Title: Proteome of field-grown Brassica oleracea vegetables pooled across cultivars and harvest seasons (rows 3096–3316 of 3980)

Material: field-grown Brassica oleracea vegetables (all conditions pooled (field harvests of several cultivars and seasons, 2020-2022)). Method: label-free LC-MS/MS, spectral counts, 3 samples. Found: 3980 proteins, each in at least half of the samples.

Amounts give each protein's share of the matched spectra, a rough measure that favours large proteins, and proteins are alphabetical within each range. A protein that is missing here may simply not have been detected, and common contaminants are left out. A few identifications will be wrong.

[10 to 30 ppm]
{"Gene or accession": "Bo14804s010.1", "Description": ""}
{"Gene or accession": "Bo1g151900.1", "Description": ""}
{"Gene or accession": "Bo2g085140.1", "Description": "Histone superfamily protein"}
{"Gene or accession": "Bo2g161720.1", "Description": ""}
{"Gene or accession": "Bo3g013980.1", "Description": ""}
{"Gene or accession": "Bo3g036650.1", "Description": "Chitinase family protein"}
{"Gene or accession": "Bo3g086860.1", "Description": "Vacuolar protein sorting-associated protein 2 homolog 1"}
{"Gene or accession": "Bo3g103450.1", "Description": "RNA-metabolising metallo-beta-lactamase family protein"}
{"Gene or accession": "Bo3g111260.1", "Description": ""}
{"Gene or accession": "Bo3g127590.1", "Description": ""}
{"Gene or accession": "Bo3g153060.1", "Description": ""}
{"Gene or accession": "Bo3g184760.1", "Description": ""}
{"Gene or accession": "Bo4g012760.1", "Description": ""}
{"Gene or accession": "Bo4g064590.1", "Description": "NAD-dependent epimerase/dehydratase family protein"}
{"Gene or accession": "Bo5g003760.1", "Description": "Uncharacterized protein"}
{"Gene or accession": "Bo5g072920.1", "Description": ""}
{"Gene or accession": "Bo5g106250.1", "Description": ""}
{"Gene or accession": "Bo5g127470.1", "Description": ""}
{"Gene or accession": "Bo5g143530.1", "Description": "Chromatin-remodeling complex ATPase"}
{"Gene or accession": "Bo6g108780.1", "Description": "Tetratricopeptide repeat (TPR)-like superfamily protein"}
{"Gene or accession": "Bo6g122170.1", "Description": "DNA-directed DNA polymerases"}
{"Gene or accession": "Bo7g097440.1", "Description": ""}
{"Gene or accession": "Bo7g116600.1", "Description": "unknown protein"}
{"Gene or accession": "Bo7g117380.1", "Description": "Thioredoxin reductase"}
{"Gene or accession": "Bo8g030510.1", "Description": "photosynthetic electron transfer D"}
{"Gene or accession": "Bo8g065930.1", "Description": "Uncharacterized protein"}
{"Gene or accession": "Bo8g068670.1", "Description": ""}
{"Gene or accession": "Bo8g098660.1", "Description": ""}
{"Gene or accession": "Bo8g108820.1", "Description": "RNA-binding (RRM/RBD/RNP motifs) family protein"}
{"Gene or accession": "Bo9g022230.1", "Description": "Phosphoinositide phosphatase family protein"}
{"Gene or accession": "XP_013583681.1", "Description": "transmembrane emp24 domain-containing protein p24beta3"}
{"Gene or accession": "XP_013585399.1", "Description": "uncharacterized protein LOC106294393"}
{"Gene or accession": "XP_013585463.1", "Description": "eukaryotic translation initiation factor 2 subunit gamma-like"}
{"Gene or accession": "XP_013585763.1", "Description": "glycerol-3-phosphate dehydrogenase SDP6, mitochondrial"}
{"Gene or accession": "XP_013585887.1", "Description": "transcription factor IWS1"}
{"Gene or accession": "XP_013586192.1", "Description": "protein transport protein Sec24-like At3g07100"}
{"Gene or accession": "XP_013586403.1", "Description": "tubulin-folding cofactor B"}
{"Gene or accession": "XP_013586501.1", "Description": "Na(+)/H(+) antiporter NhaD"}
{"Gene or accession": "XP_013586713.1", "Description": "protein HUA ENHANCER 2"}
{"Gene or accession": "XP_013586799.1", "Description": "pentatricopeptide repeat-containing protein At5g16420, mitochondrial"}
{"Gene or accession": "XP_013586811.1", "Description": "thiosulfate/3-mercaptopyruvate sulfurtransferase 2 isoform X1"}
{"Gene or accession": "XP_013586868.1", "Description": "uncharacterized protein LOC106295496"}
{"Gene or accession": "XP_013586974.1", "Description": "photosystem I reaction center subunit III, chloroplastic"}
{"Gene or accession": "XP_013587070.1", "Description": "heterogeneous nuclear ribonucleoprotein 1-like isoform X1"}
{"Gene or accession": "XP_013589867.1", "Description": "dirigent protein 20"}
{"Gene or accession": "XP_013589924.1", "Description": "protein-lysine N-methyltransferase mettl10"}
{"Gene or accession": "XP_013590177.1", "Description": "ATP synthase subunit epsilon, mitochondrial-like"}
{"Gene or accession": "XP_013591516.1", "Description": "putative calcium-transporting ATPase 11, plasma membrane-type isoform X1"}
{"Gene or accession": "XP_013591548.1", "Description": "nuclear pore complex protein GP210 isoform X1"}
{"Gene or accession": "XP_013591734.1", "Description": "methionine aminopeptidase 2B"}
{"Gene or accession": "XP_013591974.1", "Description": "trihelix transcription factor GT-2-like"}
{"Gene or accession": "XP_013592197.1", "Description": "reticulon-like protein B6"}
{"Gene or accession": "XP_013592312.1", "Description": "crooked neck-like protein 1"}
{"Gene or accession": "XP_013592538.1", "Description": "acylamino-acid-releasing enzyme-like isoform X1"}
{"Gene or accession": "XP_013592647.1", "Description": "tubulin-folding cofactor E"}
{"Gene or accession": "XP_013592872.1", "Description": "24-methylenesterol C-methyltransferase 3"}
{"Gene or accession": "XP_013593093.1", "Description": "30S ribosomal protein S1, chloroplastic-like isoform X1"}
{"Gene or accession": "XP_013593225.1", "Description": "protein AIG2"}
{"Gene or accession": "XP_013595305.1", "Description": "succinyl-CoA ligase"}
{"Gene or accession": "XP_013595660.1", "Description": "pre-mRNA cleavage factor Im 25 kDa subunit 2"}
{"Gene or accession": "XP_013595936.1", "Description": "uncharacterized protein At2g39795, mitochondrial"}
{"Gene or accession": "XP_013596366.1", "Description": "ras-related protein RABA1d-like"}
{"Gene or accession": "XP_013596595.1", "Description": "probable calcium-binding protein CML49"}
{"Gene or accession": "XP_013597506.1", "Description": "protein GrpE-like isoform X1"}
{"Gene or accession": "XP_013597673.1", "Description": "protein disulfide-isomerase 5-4"}
{"Gene or accession": "XP_013597843.1", "Description": "dihydroorotate dehydrogenase (quinone), mitochondrial"}
{"Gene or accession": "XP_013598194.1", "Description": "DNA-directed RNA polymerase II subunit 2"}
{"Gene or accession": "XP_013598531.1", "Description": "uncharacterized protein LOC106306451"}
{"Gene or accession": "XP_013599012.1", "Description": "starch synthase 1, chloroplastic/amyloplastic"}
{"Gene or accession": "XP_013599035.1", "Description": "pectinesterase 31 isoform X1"}
{"Gene or accession": "XP_013599515.1", "Description": "methylesterase 2-like"}
{"Gene or accession": "XP_013599893.1", "Description": "obg-like ATPase 1"}
{"Gene or accession": "XP_013600017.1", "Description": "branched-chain-amino-acid aminotransferase 3, chloroplastic"}
{"Gene or accession": "XP_013600205.1", "Description": "hsp70 nucleotide exchange factor FES1"}
{"Gene or accession": "XP_013600744.1", "Description": "formamidase"}
{"Gene or accession": "XP_013600858.1", "Description": "glutathione S-transferase U24"}
{"Gene or accession": "XP_013601040.1", "Description": "COP9 signalosome complex subunit 7-like"}
{"Gene or accession": "XP_013601775.1", "Description": "vacuolar protein sorting-associated protein 28 homolog 1"}
{"Gene or accession": "XP_013601883.1", "Description": "DNA ligase 1-like isoform X1"}
{"Gene or accession": "XP_013601999.1", "Description": "NEDD8-activating enzyme E1 regulatory subunit-like isoform X2"}
{"Gene or accession": "XP_013602071.1", "Description": "high mobility group B protein 1-like"}
{"Gene or accession": "XP_013602128.1", "Description": "inner centromere protein isoform X2"}
{"Gene or accession": "XP_013602197.1", "Description": "ADP-ribosylation factor 1"}
{"Gene or accession": "XP_013602651.1", "Description": "early nodulin-like protein 1"}
{"Gene or accession": "XP_013603007.1", "Description": "UDP-glucuronic acid decarboxylase 5"}
{"Gene or accession": "XP_013603209.1", "Description": "protein TIC 62, chloroplastic"}
{"Gene or accession": "XP_013603838.1", "Description": "chaperone protein ClpC2, chloroplastic"}
{"Gene or accession": "XP_013604011.1", "Description": "inositol-3-phosphate synthase"}
{"Gene or accession": "XP_013604406.1", "Description": "probable ubiquitin receptor RAD23a"}
{"Gene or accession": "XP_013604452.1", "Description": "structural maintenance of chromosomes protein 1"}
{"Gene or accession": "XP_013604858.1", "Description": "uncharacterized protein LOC106312035"}
{"Gene or accession": "XP_013605040.1", "Description": "tubulin gamma-1 chain"}
{"Gene or accession": "XP_013605076.1", "Description": "chitinase-like protein 1"}
{"Gene or accession": "XP_013605273.1", "Description": "polyadenylate-binding protein 4-like"}
{"Gene or accession": "XP_013605317.1", "Description": "ferrochelatase-2, chloroplastic"}
{"Gene or accession": "XP_013605805.1", "Description": "polypyrimidine tract-binding protein homolog 3"}
{"Gene or accession": "XP_013605879.1", "Description": "TBCC domain-containing protein 1"}
{"Gene or accession": "XP_013606125.1", "Description": "uncharacterized protein LOC106312959"}
{"Gene or accession": "XP_013606223.1", "Description": "protein FAM63A isoform X1"}
{"Gene or accession": "XP_013606328.1", "Description": "probable prefoldin subunit 5"}
{"Gene or accession": "XP_013606340.1", "Description": "uridine kinase-like protein 4"}
{"Gene or accession": "XP_013606420.1", "Description": "WD-40 repeat-containing protein MSI4-like"}
{"Gene or accession": "XP_013606471.1", "Description": "uncharacterized protein LOC106313250"}
{"Gene or accession": "XP_013606579.1", "Description": "outer membrane lipoprotein Blc"}
{"Gene or accession": "XP_013606730.1", "Description": "uncharacterized protein LOC106313472"}
{"Gene or accession": "XP_013607159.1", "Description": "thylakoid lumenal 16.5 kDa protein, chloroplastic"}
{"Gene or accession": "XP_013608634.1", "Description": "protein CASP-like"}
{"Gene or accession": "XP_013608680.1", "Description": "UMP-CMP kinase 3-like"}
{"Gene or accession": "XP_013608690.1", "Description": "uncharacterized protein LOC106315493"}
{"Gene or accession": "XP_013608722.1", "Description": "protein YLS3 isoform X1"}
{"Gene or accession": "XP_013608776.1", "Description": "acyl carrier protein 3, chloroplastic-like"}
{"Gene or accession": "XP_013609274.1", "Description": "17.6 kDa class II heat shock protein-like"}
{"Gene or accession": "XP_013609316.1", "Description": "mitochondrial import inner membrane translocase subunit TIM9"}
{"Gene or accession": "XP_013610374.1", "Description": "ethylene-insensitive protein 2"}
{"Gene or accession": "XP_013611035.1", "Description": "calmodulin-binding transcription activator 2"}
{"Gene or accession": "XP_013611203.1", "Description": "cleft lip and palate transmembrane protein 1 homolog"}
{"Gene or accession": "XP_013611396.1", "Description": "biotin carboxyl carrier protein of acetyl-CoA carboxylase 2, chloroplastic-like"}
{"Gene or accession": "XP_013611646.1", "Description": "transmembrane and coiled-coil domain-containing protein 1"}
{"Gene or accession": "XP_013612292.1", "Description": "uncharacterized protein LOC106318721"}
{"Gene or accession": "XP_013612360.1", "Description": "nucleolin-like"}
{"Gene or accession": "XP_013612410.1", "Description": "ribulose-phosphate 3-epimerase, chloroplastic-like"}
{"Gene or accession": "XP_013612541.1", "Description": "mevalonate kinase isoform X1"}
{"Gene or accession": "XP_013612641.1", "Description": "bifunctional protein FolD 4, chloroplastic-like"}
{"Gene or accession": "XP_013612900.1", "Description": "uncharacterized protein LOC106319189"}
{"Gene or accession": "XP_013613054.1", "Description": "uncharacterized protein LOC106319317"}
{"Gene or accession": "XP_013613130.1", "Description": "myosin-11"}
{"Gene or accession": "XP_013613363.1", "Description": "zinc finger protein 622"}
{"Gene or accession": "XP_013614139.1", "Description": "enoyl-CoA delta isomerase 3"}
{"Gene or accession": "XP_013614175.1", "Description": "probable plastid-lipid-associated protein 9, chloroplastic"}
{"Gene or accession": "XP_013614444.1", "Description": "eukaryotic translation initiation factor 3 subunit C-like"}
{"Gene or accession": "XP_013614866.1", "Description": "probable prefoldin subunit 4"}
{"Gene or accession": "XP_013614951.1", "Description": "ATPase ASNA1 homolog 2-like"}
{"Gene or accession": "XP_013615533.1", "Description": "serine/threonine-protein kinase 16-like"}
{"Gene or accession": "XP_013616036.1", "Description": "uncharacterized protein At5g48480-like"}
{"Gene or accession": "XP_013616185.1", "Description": "uncharacterized protein LOC106322647"}
{"Gene or accession": "XP_013616393.1", "Description": "uncharacterized protein LOC106322802"}
{"Gene or accession": "XP_013616533.1", "Description": "uncharacterized protein LOC106322923"}
{"Gene or accession": "XP_013617116.1", "Description": "LOW QUALITY PROTEIN: uncharacterized protein LOC106323560"}
{"Gene or accession": "XP_013618022.1", "Description": "3-hydroxyisobutyryl-CoA hydrolase 1"}
{"Gene or accession": "XP_013618088.1", "Description": "V-type proton ATPase subunit E1"}
{"Gene or accession": "XP_013618136.1", "Description": "uncharacterized protein LOC106324711"}
{"Gene or accession": "XP_013618569.1", "Description": "sm-like protein LSM7"}
{"Gene or accession": "XP_013620278.1", "Description": "uncharacterized protein LOC106326875 isoform X1"}
{"Gene or accession": "XP_013620467.1", "Description": "pre-mRNA-splicing factor SYF1"}
{"Gene or accession": "XP_013620510.1", "Description": "chaperone protein ClpB3, chloroplastic"}
{"Gene or accession": "XP_013620692.1", "Description": "exocyst complex component SEC15B"}
{"Gene or accession": "XP_013620898.1", "Description": "acyl-CoA-binding domain-containing protein 1"}
{"Gene or accession": "XP_013620995.1", "Description": "probable LRR receptor-like serine/threonine-protein kinase At5g10290"}
{"Gene or accession": "XP_013621218.1", "Description": "basic salivary proline-rich protein 2 isoform X1"}
{"Gene or accession": "XP_013621300.1", "Description": "probable 26S proteasome complex subunit sem1-2"}
{"Gene or accession": "XP_013621501.1", "Description": "cysteine proteinase RD21a-like"}
{"Gene or accession": "XP_013621805.1", "Description": "BAG family molecular chaperone regulator 7"}
{"Gene or accession": "XP_013622064.1", "Description": "protein BTR1 isoform X1"}
{"Gene or accession": "XP_013622114.1", "Description": "homoserine kinase-like"}
{"Gene or accession": "XP_013622161.1", "Description": "NEDD8 ultimate buster 1"}
{"Gene or accession": "XP_013622282.1", "Description": "probable glucan endo-1,3-beta-glucosidase A6"}
{"Gene or accession": "XP_013622331.1", "Description": "nudix hydrolase 15, mitochondrial isoform X1"}
{"Gene or accession": "XP_013622536.1", "Description": "phosphoglucan phosphatase LSF1, chloroplastic"}
{"Gene or accession": "XP_013622710.1", "Description": "succinyl-CoA ligase"}
{"Gene or accession": "XP_013622892.1", "Description": "soluble inorganic pyrophosphatase 6, chloroplastic"}
{"Gene or accession": "XP_013622996.1", "Description": "thylakoid lumenal 29 kDa protein, chloroplastic"}
{"Gene or accession": "XP_013623214.1", "Description": "putative low molecular weight protein-tyrosine-phosphatase slr0328"}
{"Gene or accession": "XP_013625383.1", "Description": "actin-depolymerizing factor 2"}
{"Gene or accession": "XP_013625440.1", "Description": "RNA polymerase II transcriptional coactivator KELP"}
{"Gene or accession": "XP_013625520.1", "Description": "probable xyloglucan endotransglucosylase/hydrolase protein 32 isoform X2"}
{"Gene or accession": "XP_013625588.1", "Description": "annexin D3-like"}
{"Gene or accession": "XP_013625646.1", "Description": "basic endochitinase CHB4-like"}
{"Gene or accession": "XP_013625849.1", "Description": "auxin-binding protein 1-like"}
{"Gene or accession": "XP_013626139.1", "Description": "peptide methionine sulfoxide reductase B5-like"}
{"Gene or accession": "XP_013626340.1", "Description": "40S ribosomal protein S29"}
{"Gene or accession": "XP_013626871.1", "Description": "pathogenesis-related protein PR-4B-like"}
{"Gene or accession": "XP_013628226.1", "Description": "zinc finger CCCH domain-containing protein 13-like"}
{"Gene or accession": "XP_013628246.1", "Description": "FACT complex subunit SPT16"}
{"Gene or accession": "XP_013628487.1", "Description": "indole-3-acetic acid-amido synthetase GH3.17-like"}
{"Gene or accession": "XP_013628547.1", "Description": "KH domain-containing protein At4g18375-like"}
{"Gene or accession": "XP_013628607.1", "Description": "calcium-transporting ATPase 1, chloroplastic"}
{"Gene or accession": "XP_013628968.1", "Description": "protein OSCA1"}
{"Gene or accession": "XP_013629073.1", "Description": "putative glucose-6-phosphate 1-epimerase"}
{"Gene or accession": "XP_013629415.1", "Description": "U-box domain-containing protein 13"}
{"Gene or accession": "XP_013629430.1", "Description": "protein SIEVE ELEMENT OCCLUSION A"}
{"Gene or accession": "XP_013629439.1", "Description": "uncharacterized protein LOC106335463"}
{"Gene or accession": "XP_013629500.1", "Description": "superoxide dismutase"}
{"Gene or accession": "XP_013629544.1", "Description": "WD repeat-containing protein 48 homolog"}
{"Gene or accession": "XP_013629607.1", "Description": "triphosphate tunel metalloenzyme 3"}
{"Gene or accession": "XP_013629755.1", "Description": "serine/threonine-protein phosphatase 6 regulatory subunit 3-like isoform X1"}
{"Gene or accession": "XP_013630158.1", "Description": "transmembrane 9 superfamily member 8-like"}
{"Gene or accession": "XP_013630453.1", "Description": "uncharacterized protein LOC106336230"}
{"Gene or accession": "XP_013630583.1", "Description": "chlorophyll a-b binding protein 151, chloroplastic"}
{"Gene or accession": "XP_013630686.1", "Description": "HIPL2 protein"}
{"Gene or accession": "XP_013630947.1", "Description": "probable malate dehydrogenase, glyoxysomal"}
{"Gene or accession": "XP_013631306.1", "Description": "phenolic glucoside malonyltransferase 1-like"}
{"Gene or accession": "XP_013631672.1", "Description": "3-ketoacyl-CoA thiolase 2, peroxisomal"}
{"Gene or accession": "XP_013631985.1", "Description": "novel plant SNARE 11"}
{"Gene or accession": "XP_013633529.1", "Description": "multiprotein-bridging factor 1a-like"}
{"Gene or accession": "XP_013633560.1", "Description": "40S ribosomal protein S3-2-like"}
{"Gene or accession": "XP_013633627.1", "Description": "uncharacterized protein LOC106339378"}
{"Gene or accession": "XP_013633783.1", "Description": "glutathione S-transferase T1-like"}
{"Gene or accession": "XP_013633864.1", "Description": "histidine-containing phosphotransfer protein 3"}
{"Gene or accession": "XP_013633913.1", "Description": "30S ribosomal protein S31, chloroplastic"}
{"Gene or accession": "XP_013633947.1", "Description": "transketolase-2, chloroplastic"}
{"Gene or accession": "XP_013634147.1", "Description": "universal stress protein A-like protein"}
{"Gene or accession": "XP_013634627.1", "Description": "probable galacturonosyltransferase 9"}
{"Gene or accession": "XP_013634680.1", "Description": "glutathione S-transferase F8, chloroplastic"}
{"Gene or accession": "XP_013635166.1", "Description": "trafficking protein particle complex subunit 2-like"}
{"Gene or accession": "XP_013635651.1", "Description": "pentatricopeptide repeat-containing protein At2g34400-like"}
{"Gene or accession": "XP_013636005.1", "Description": "zinc finger CCCH domain-containing protein 31"}
{"Gene or accession": "XP_013636374.1", "Description": "clustered mitochondria protein-like"}
{"Gene or accession": "XP_013636472.1", "Description": "la-related protein 6B"}
{"Gene or accession": "XP_013636602.1", "Description": "glycerol-3-phosphate acyltransferase 3-like"}
{"Gene or accession": "XP_013636660.1", "Description": "nuclear pore complex protein NUP62"}
{"Gene or accession": "XP_013636787.1", "Description": "protein transport protein SEC24-like"}
{"Gene or accession": "XP_013636874.1", "Description": "citrate synthase 3, peroxisomal"}
{"Gene or accession": "XP_013636999.1", "Description": "importin beta-like SAD2"}
{"Gene or accession": "XP_013637187.1", "Description": "heterogeneous nuclear ribonucleoprotein 1"}
{"Gene or accession": "XP_013637200.1", "Description": "uncharacterized protein LOC106342728"}
{"Gene or accession": "XP_013637493.1", "Description": "binding partner of ACD11 1-like"}
{"Gene or accession": "XP_013637560.1", "Description": "ATP phosphoribosyltransferase 1, chloroplastic-like isoform X1"}
{"Gene or accession": "XP_013638070.1", "Description": "RNA polymerase II degradation factor 1-like isoform X1"}
{"Gene or accession": "XP_013638105.1", "Description": "pre-mRNA-processing factor 19 homolog 1"}
{"Gene or accession": "XP_013638388.1", "Description": "histone-lysine N-methyltransferase setd3"}
{"Gene or accession": "XP_013638410.1", "Description": "endoplasmic reticulum-Golgi intermediate compartment protein 3"}